## cdf-1 (Cation diffusion facilitator family protein 1), Caenorhabditis elegans [Q95QW4]

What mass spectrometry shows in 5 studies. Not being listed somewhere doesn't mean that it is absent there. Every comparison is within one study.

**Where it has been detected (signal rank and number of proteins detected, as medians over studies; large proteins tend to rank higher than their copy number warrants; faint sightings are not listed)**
young adult — no. 3100 of 5400 (1 study)
whole animal — no. 4000 of 6000 (1 study)

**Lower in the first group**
insoluble protein aggregates from Caenorhabditis elegans; day 6 vs day 0, wild type: quantified only in wt D0 (n=3)
whole adult Caenorhabditis elegans worms fed E. coli HT115; adult day 12 vs adult day 2, both control RNAi: 1.6× (n=5)

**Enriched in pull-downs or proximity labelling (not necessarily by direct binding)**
streptavidin pull-downs of biotinylated proteins from whole L4/young adult Caenorhabditis elegans MP3 strain; SUTU-7::TurboID pull-down in maco-1 mutant vs SEC-61.B TurboID control: quantified only in SUTU-7 in maco-1 mutant (n=3)